Ankycorbin isoform X1 (rai14) in Danio rerio

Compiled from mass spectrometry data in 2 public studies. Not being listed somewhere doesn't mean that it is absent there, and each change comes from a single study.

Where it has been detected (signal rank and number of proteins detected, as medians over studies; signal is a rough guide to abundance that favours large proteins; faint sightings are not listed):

- ventricle: rank 1600 of 5000 (1 study)
- PAC2 cells: rank 2600 of 6400 (1 study)
- atrium: rank 2500 of 5300 (1 study)